== Homo sapiens RPAP2 (Putative RNA polymerase II subunit B1 CTD phosphatase RPAP2) ==

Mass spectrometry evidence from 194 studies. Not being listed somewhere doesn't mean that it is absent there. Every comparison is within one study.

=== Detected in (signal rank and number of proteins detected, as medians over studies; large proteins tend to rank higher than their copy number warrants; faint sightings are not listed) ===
  pelvis bone marrow [#1600 of 5500 (1 study)]
  VCaP cells [#2300 of 7100 (1 study)]
  A431 cells [#2500 of 7900 (1 study)]
  U937 cells [#3000 of 7300 (1 study)]
  colorectal cancer organoids [#2800 of 6400 (1 study)]
  NALM-6 cells [#3300 of 8100 (1 study)]
  embryoid bodies [#3500 of 9500 (1 study)]
  THP-1 macrophages [#3100 of 7100 (1 study)]
  1321N1 cells [#3900 of 11000 (1 study)]
  RCC4 cells [#3100 of 6300 (1 study)]
  KBM-7 cells [#3400 of 7500 (1 study)]
  DAOY cells [#3300 of 7000 (1 study)]
  lymphoma cell lines [#3800 of 9100 (1 study)]
  SW480 cells [#3900 of 8800 (2 studies, 2800 to 4900)]
  Huh7 xenograft tumor (Homo sapiens with Mus musculus) [#2700 of 4400 (1 study)]
  induced pluripotent stem cells [#3700 of 8000 (6 studies, 3100 to 4900)]
  THP-1 macrophages (Homo sapiens with Vaccinia virus) [#3500 of 7200 (1 study)]
  SaOS-2 cells [#3500 of 7000 (1 study)]
  A549-ACE2 cells [#3100 of 5100 (1 study)]
  HEK293 Flp-In cells [#3900 of 8400 (1 study)]
  A549-ACE2 cells (Homo sapiens with Severe acute respiratory syndrome coronavirus 2) [#3100 of 5200 (1 study)]
  foreskin fibroblasts [#4100 of 9000 (1 study)]
  LS180 cells [#4500 of 11000 (1 study)]
  GP2d cells [#3400 of 6200 (1 study)]
  HEK293T cells [#3600 of 6700 (22 studies, middle half 2800 to 4400)]
  A375 cells [#4200 of 9000 (1 study)]
  T-REx-293 cells [#4200 of 8900 (1 study)]
  SUM159PT cells [#3800 of 7200 (1 study)]
  293T cells (Homo sapiens with Severe acute respiratory syndrome coronavirus 2) [#3900 of 7600 (1 study)]
  mesenchymal stem cells [#3500 of 6300 (1 study)]
  293T cells [#3900 of 7600 (1 study)]
  HCT-15 cells [#3300 of 5400 (1 study)]
  HCT116 cells [#4100 of 7800 (7 studies, 3800 to 4800)]
  cervical squamous cell carcinoma cells [#3600 of 6300 (1 study)]
  skull bone marrow [#3000 of 4300 (1 study)]
  LM2 cells [#4000 of 7400 (1 study)]
  QBI-293 cells [#3900 of 7000 (1 study)]
  K562 cells [#4100 of 7700 (7 studies, 3400 to 5400)]
  embryonic stem cells [#4200 of 8100 (4 studies, 3500 to 4700)]
  HAP1 cells [#4200 of 7900 (4 studies, 2400 to 4700)]
  T-ALL cells [#4100 of 7500 (1 study)]
  cancer cell lines [#4100 of 7300 (1 study)]
  Huh7 cells [#4700 of 9800 (3 studies, 4300 to 6700)]
  trophectoderm-like cells [#4400 of 8600 (1 study)]
  pancreatic cancer cells [#3800 of 6300 (1 study)]
  22Rv1 cells [#4100 of 7300 (1 study)]
  Merkel cell carcinoma xenograft tumor (Homo sapiens with Mus musculus) [#5000 of 11000 (1 study)]
  iPSC-derived neurons [#4200 of 7500 (2 studies, 2900 to 5400)]
  MDA-MB-468 cells [#5000 of 11000 (1 study)]
  HFFF-TERT fibroblasts (Homo sapiens with human cytomegalovirus) [#4200 of 7300 (1 study)]
  HEK293 cells [#4100 of 7100 (21 studies, middle half 3100 to 4600)]
  MIA PaCa-2 cells [#3800 of 6100 (2 studies, 3600 to 4100)]
  AML cells [#4000 of 6600 (1 study)]
  Flp-In T-REx 293 cells [#4500 of 8300 (1 study)]
  JJN-3 cells [#4600 of 8400 (1 study)]
  SK-MEL-28 cells [#5200 of 11000 (1 study)]
  Kasumi-1 cells [#3900 of 5900 (1 study)]
  RC-K8 cells [#4400 of 7800 (1 study)]
  bone marrow mesenchymal stem cells [#4200 of 7100 (1 study)]
  KM12L4a cells [#3800 of 5600 (1 study)]
  DLD-1 cells [#4800 of 8900 (3 studies, 3600 to 4800)]
  kidney tubular epithelial cells [#4900 of 9200 (1 study)]
  SNU-C5 cells (Homo sapiens with Escherichia coli) [#4900 of 9100 (1 study)]
  Jurkat cells [#4500 of 7500 (7 studies, 3000 to 5700)]
  OCI-Ly1 cells [#4600 of 7900 (1 study)]
  LNCaP AI cells [#4200 of 6700 (1 study)]
  glioblastoma cells [#4400 of 7200 (1 study)]
  giant cell tumor of bone cells [#4400 of 7000 (1 study)]
  renal proximal tubular epithelial cells [#4200 of 6400 (1 study)]
  renal proximal tubular epithelial cells (Homo sapiens with BK polyomavirus) [#4200 of 6400 (1 study)]
  RKO cells [#4500 of 7400 (1 study)]
  SNU-C5 cells [#4700 of 8000 (1 study)]
  lentoid bodies [#4900 of 8700 (1 study)]
  HT-1080 cells [#4800 of 8200 (3 studies, 2500 to 5500)]
  GAMG cells [#4400 of 7000 (2 studies)]
  HaCaT cells [#4800 of 8400 (1 study)]
  osteosarcoma cells [#4500 of 7100 (1 study)]
  Ramos cells [#4400 of 6800 (1 study)]
  THP-1 cells [#4300 of 6500 (2 studies, 4000 to 4600)]
  Huh7 cells (Homo sapiens with Severe acute respiratory syndrome coronavirus 2) [#4700 of 7600 (1 study)]
  Flp-In 293 cells [#4700 of 7700 (1 study)]
  prostate cancer cells [#5300 of 9600 (1 study)]
  LNCaP cells [#4400 of 6700 (3 studies, 4100 to 5000)]
  TEX cells [#4500 of 6800 (1 study)]
  MM.1S cells [#4800 of 7600 (2 studies, 4700 to 4900)]
  SH-SY5Y cells [#5400 of 9400 (4 studies, 4900 to 6100)]
  MDA-MB-231 cells [#4800 of 7300 (8 studies, middle half 4100 to 5000)]
  BT-549 cells [#4800 of 7500 (1 study)]
  osteoblasts [#4800 of 7100 (1 study)]
  organotypic epidermis [#4600 of 6700 (1 study)]
  SW620 cells [#4800 of 7200 (1 study)]
  mesangial cells [#4700 of 6800 (1 study)]
  LP-1 cells [#5200 of 8100 (1 study)]
  A-498 cells [#5000 of 7400 (1 study)]
  LS1034 cells [#5200 of 7900 (1 study)]
  PC-3 cells [#5100 of 7600 (3 studies, 5000 to 5900)]
  leukemic stem/progenitor cells [#5200 of 7800 (1 study)]
  ARPE-19 cells [#5400 of 8300 (1 study)]
  MV4-11 cells [#5500 of 8400 (2 studies, 5100 to 5900)]
  OPM-2 cells [#5400 of 8100 (1 study)]
  U2OS cells [#5200 of 7600 (7 studies, 3900 to 6200)]
  BLM cells [#5300 of 7700 (1 study)]
  iPSC-derived dopaminergic neurons [#5700 of 8800 (1 study)]
  NCI-H929 cells [#5700 of 8500 (1 study)]
  PANC-1 cells [#5800 of 8600 (1 study)]
  KCNR cells [#5800 of 8700 (1 study)]
  mobilized peripheral blood CD34+ cells [#5800 of 8300 (1 study)]
  A549 cells [#6000 of 8700 (2 studies, 5700 to 6300)]
  NCI-H660 cells [#6400 of 9500 (1 study)]
  iPSC-derived cardiomyocytes [#7600 of 11000 (1 study)]

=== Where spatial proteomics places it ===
  cytosol [NCI-H1975 cells, NCI-H2009 cells, NCI-H727 cells]
  mitochondrion (UniProt gives cytoplasm and nucleus) [SGBS adipocytes]

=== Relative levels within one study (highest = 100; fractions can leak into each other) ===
  CAL-51 cells 100, SUM149PT cells 81, MDA-MB-157 cells 70, HCC1143 cells 68, down to BT-20 cells 47
  HEK293T cells 100, HCT116 cells 51, U2OS cells 45, RPE1 cells 43
  A431 cells 100, Jurkat cells 27, K562 cells 19, BLM cells 17, down to MCF7 cells 8

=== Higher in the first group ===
  EBV infection (2 days) vs uninfected [primary B cells isolated from human peripheral blood and cultured]: 1.6x (n=3)
  EBV infection (14 days) vs uninfected [primary B cells isolated from human peripheral blood and cultured]: 1.3x (n=3)
  SARS-CoV-2 infection (24 h) vs mock [human Calu-3 cells]: 1.4x (n=3)
  covalent PIN1 inhibitor CL41 vs DMSO [cultured human cells]: 1.4x (n=2)
  covalent PIN1 inhibitor CL71 vs DMSO [cultured human cells]: 1.3x (n=2)
  MG132 vs DMSO in complete medium [human HEK293T cells]: 1.5x (n=4)
  MG132 vs DMSO in cysteine-free medium [human HEK293T cells]: 1.6x (n=4)
  iPSC 201B7 vs parental dermal fibroblasts [human induced pluripotent stem cells 201B7 vs human dermal fibroblasts HDF1388 in culture]: 2.5x (n=3)
  48 h after enzymatic dissociation vs undissociated monolayer [human induced pluripotent stem cell-derived retinal pigment epithelium monolayers]: 1.4x (n=3)

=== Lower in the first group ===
  DZNep vs vehicle, SARS-CoV infected [human A549-ACE2 cells]: quantified only in SARS-CoV vehicle (n=4)
  cortical organoids (IDMA medium) vs undifferentiated iPSCs [10-week cortical organoids differentiated from human induced pluripotent stem cells vs human induced pluripotent stem cells (UCLiOO017-A-1 line)]: 4.1x (n=3)
  Torin vs DMSO [cultured human cells (FamC set)]: 1.4x (n=4)
  embryoid body differentiation vs undifferentiated stem cells [embryoid bodies differentiated from human HS980 embryonic stem cells vs human HS980 embryonic stem cells]: 1.3x (n=3)
  YRDC knockdown vs control knockdown, both in high threonine medium [human GSC456 glioblastoma stem cells]: 1.4x (n=4)
  CB039 (24 h) vs DMSO [human HCT-116 colon cancer cells]: 2x (n=4)
  CB093 (24 h) vs DMSO [human HCT-116 colon cancer cells]: 1.6x (n=4)
  indisulam (24 h) vs DMSO [human HCT116 cells]: 3.8x (n=6)
  hypoxia (1% O2, 1 week) vs normoxia (21% O2) [human HEK293 wild-type cells]: 2.1x (n=3)
  cysteine-free medium vs complete medium (24 h) [human HEK293T cells]: 1.7x (n=4)
  PSTK knockout vs wild type [human HT-1080 cells]: 2x (n=5)
  PSTK knockout vs wild type, both treated with BSO [human HT-1080 cells]: 1.7x (n=5)
  serum starvation (0.01% FBS, 1 day) vs complete medium [proliferative early-passage human IMR90 lung fibroblasts]: 1.5x (n=3)
  induced hepatocytes vs iPSCs, both control [induced hepatocytes differentiated from human iPSCs in culture vs human induced pluripotent stem cells]: 1.6x (n=5)
  Ngn2-induced neurons (18 days) vs hiPSCs [human hiPSC-derived Ngn2-induced neurons vs human hiPSCs]: 2.4x (n=2)
  day 1 vs day 0 of neuronal differentiation [H9 human embryonic stem cells differentiating into induced neurons by NGN2 induction]: 1.5x (n=2)
  day 2 vs day 0 of neuronal differentiation [H9 human embryonic stem cells differentiating into induced neurons by NGN2 induction]: 1.8x (n=2)
  day 4 vs day 0 of neuronal differentiation [H9 human embryonic stem cells differentiating into induced neurons by NGN2 induction]: 1.9x (n=2)
  day 6 vs day 0 of neuronal differentiation [H9 human embryonic stem cells differentiating into induced neurons by NGN2 induction]: 1.9x (n=2); this study has 3 more such comparisons
  day 7 of neuronal induction vs undifferentiated iPSCs [human iPSC-derived cells carrying doxycycline-inducible NGN2, cultured feeder-free]: quantified only in iPSC (n=3)
  day 17 of differentiation vs day 0 [human induced pluripotent stem cells differentiated into keratinocytes in culture]: 2.5x (n=5)
  day 3 of neuronal differentiation vs undifferentiated iPSCs [human KOLF2.1J iPSCs differentiated into neurons in culture]: 2.1x (n=5)
  day 7 of neuronal differentiation vs undifferentiated iPSCs [human KOLF2.1J iPSCs differentiated into neurons in culture]: 4.1x (n=5)
  day 10 of neuronal differentiation vs undifferentiated iPSCs [human KOLF2.1J iPSCs differentiated into neurons in culture]: 4.2x (n=5)
  day 14 of neuronal differentiation vs undifferentiated iPSCs [human KOLF2.1J iPSCs differentiated into neurons in culture]: 5.9x (n=5); this study has 2 more such comparisons
  HSV-1 (MOI 0.1, 5 days) vs mock infection [human iPSC-derived (KOLF2.1J) neurons differentiated for 21 days]: 3.3x (n=3)
  day 4 of differentiation vs day 0 iPSCs [human Ff-I01 iPSCs differentiated into hepatocyte-like cells in 2D culture]: 1.6x (n=2)
  day 7 of differentiation vs day 0 iPSCs [human Ff-I01 iPSCs differentiated into hepatocyte-like cells in 2D culture]: 1.9x (n=3)
  day 9 of differentiation vs day 0 iPSCs [human Ff-I01 iPSCs differentiated into hepatocyte-like cells in 2D culture]: 2.3x (n=3)
  day 11 of differentiation vs day 0 iPSCs [human Ff-I01 iPSCs differentiated into hepatocyte-like cells in 2D culture]: 2.3x (n=3); this study has 3 more such comparisons
  imatinib-resistant ImR vs parental K562, both drug-free [human K562 chronic myeloid leukemia cells and their imatinib-resistant derivative ImR]: 1.4x (n=4)
  10 nM R1881 vs ethanol vehicle [human LNCaP cells grown in charcoal-stripped serum medium]: 1.6x (n=3)
  day 15 of differentiation vs day 0, wild type [human LUHMES cells differentiated towards neurons in culture]: 2.3x (n=3)
  tamoxifen-resistant (TAMR) vs parental, both serum-starved and unstimulated [human MCF7 breast cancer cells]: 2.3x (n=3)
  tamoxifen-resistant (TAMR) cells with 4-hydroxytamoxifen vs parental cells in normal medium [human MCF7 breast cancer cells]: 1.7x (n=3)
  palbociclib (7 days) vs DMSO, in serum-containing medium [human MDA-MB-231 breast cancer cells]: 1.6x (n=2)
  WEHI-092 (10 µM, 24 h) vs DMSO [human MDA-MB-231 breast cancer cells]: 2.3x (n=5)
  WEHI-092 (6 h) vs DMSO [human MDA-MB-231 breast cancer cells]: 2x (n=5)
  WEHI-092 (24 h) vs DMSO [human MDA-MB-231 breast cancer cells]: 2.3x (n=5)
  radioresistant vs parental (radiosensitive) [human MDA-MB-231 triple-negative breast cancer cells]: 2.5x (n=3)
  JPH203 vs untreated [human MIA PaCa-2 pancreatic cancer cells]: 1.6x (n=3)
  E14 (1 µM, 18 h) vs DMSO [human MM.1S multiple myeloma cells]: 1.6x (n=4)
  IFN-γ (24 h) vs no IFN-γ, both with PTP4A1 siRNA [human NCI-H1944 lung adenocarcinoma cells]: 1.3x (n=3)
  RMC-7977 (168 h) vs DMSO [human PANC-1 pancreatic cancer cells]: 1.6x (n=3)
  rosiglitazone vs DMSO (8 days) [in vitro differentiated human SGBS adipocytes]: 1.5x (n=3)
  MVA infection (12 h) vs mock-infected (12 h) [PMA-differentiated human THP-1 macrophages]: 1.4x (n=2)
  MVA infection with cytosine arabinoside (12 h) vs mock-infected (12 h) [PMA-differentiated human THP-1 macrophages]: 1.4x (n=2)
  temozolomide for 3 days vs untreated [human U251 glioblastoma cells under continuous temozolomide treatment]: 1.6x (n=5)
  DON vs untreated [human U937 promonocytic cells]: 1.3x (n=3)

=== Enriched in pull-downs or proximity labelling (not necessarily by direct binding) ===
  3xFLAG-AMBRA1 pull-down vs 3xFLAG alone, both with pevonedistat [anti-FLAG pull-downs from human BT-12 atypical teratoid rhabdoid tumor cells]: 4.2x (n=5)
  GFP-RPB1 pull-down vs blocked beads, UV-irradiated wild-type cells [GFP-Trap pull-downs from human cells expressing GFP-RPB1]: 5300x (n=4)
  DHX15 pull-down vs control IgG [immunoprecipitates from cultured human cells carrying a control Renilla sgRNA]: quantified only in DHX15 IP (n=3)
  RAF1 catalytic domain-TurboID vs GFP-TurboID, both in full medium [streptavidin pull-downs of biotinylated proteins from human cells with doxycycline-inducible TurboID fusions]: 2.1x (n=3)
  RAF1 catalytic domain-TurboID vs GFP-TurboID, both serum starved for 20 h [streptavidin pull-downs of biotinylated proteins from human cells with doxycycline-inducible TurboID fusions]: 2.1x (n=3)
  RAF1 catalytic domain-TurboID vs GFP-TurboID, both amino acid starved for 30 min [streptavidin pull-downs of biotinylated proteins from human cells with doxycycline-inducible TurboID fusions]: 2.4x (n=3)
  PIH1D1 BioID vs EGFP BioID, with FBS [streptavidin pull-downs of BioID-labelled proteins from human Flp-In T-REx 293 cells]: 120x (n=3)
  PIH1D1 BioID vs EGFP BioID, starvation [streptavidin pull-downs of BioID-labelled proteins from human Flp-In T-REx 293 cells]: 190x (n=3)
  RPAP3 BioID vs EGFP BioID, with FBS [streptavidin pull-downs of BioID-labelled proteins from human Flp-In T-REx 293 cells]: 35x (n=3)
  RPAP3 BioID vs EGFP BioID, starvation [streptavidin pull-downs of BioID-labelled proteins from human Flp-In T-REx 293 cells]: 44x (n=3); this study has 2 more such comparisons
  PB2-FLAG virus pull-down vs untagged virus pull-down, in wild-type cells [anti-FLAG pull-downs from human haploid cells infected with influenza A/PR8 virus]: quantified only in WT cells, PB2-FLAG (n=9)
  HA-RPB3 pull-down vs untagged control pull-down [anti-HA pull-downs of the chromatin fraction from human U2OS SPT6-AID cells]: quantified only in HA-RPB3 control (n=3)

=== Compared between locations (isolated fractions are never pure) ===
  nucleus vs cytosol, resting cells [Homo sapiens CD4+ T cells]: 2.2x lower (n=3)
  membrane/organelle fraction vs cytosol, resting cells [Homo sapiens CD4+ T cells]: 1.9x lower (n=3)
  HT-29 cells vs iPSCs [Homo sapiens]: 1.8x lower (n=3)
  100,000 g pellet vs 10,000 g pellet [extracellular vesicles from conditioned medium of human Jurkat cells]: quantified only in 100K pellet (n=3)
  RKO cells vs iPSCs [Homo sapiens]: 2.4x lower (n=3)

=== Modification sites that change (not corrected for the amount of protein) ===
  S352 phosphorylation (Q8IXW5): 10% serum (10 min) vs untreated [human ML-1 cells]: 12x higher (n=4)
  S426 phosphorylation (Q8IXW5): 10% serum (10 min) vs untreated [human HaCaT cells]: 33x lower (n=4)
  S429 phosphorylation (Q8IXW5): 10% serum (10 min) vs untreated [human BT-474 cells]: 2.2x lower (n=4)
  S429 phosphorylation (Q8IXW5): 10% serum (10 min) vs untreated [human HaCaT cells]: 17x higher (n=4)
  S429 phosphorylation (Q8IXW5): USP7 inhibitor (4 h) vs untreated [human retinal pigment epithelial cells]: 1.7x higher (n=2)
  S429 phosphorylation (Q8IXW5): okadaic acid vs untreated [human retinal pigment epithelial cells]: 1.7x higher (n=3)
  S429 phosphorylation (Q8IXW5): DYRK1B-SFB overexpression (doxycycline, 36 h) vs DYRK1B control line [human RPE1 epithelial cells]: 2.1x higher (n=2)
  S429 phosphorylation (Q8IXW5): DYRK1A(WT)-SFB overexpression vs parental [human RPE-1 retinal pigment epithelial cells]: 1.5x higher (n=4)
  S429 phosphorylation (Q8IXW5): kinase-dead DYRK1A(K188R)-SFB vs wild-type DYRK1A-SFB overexpression [human RPE-1 retinal pigment epithelial cells]: 1.6x lower (n=4)
  T154 phosphorylation (Q8IXW5): 30 min anti-IgM stimulation vs unstimulated, both with DMSO solvent [human BL-2 Burkitt lymphoma cells]: 4.5x higher (n=2)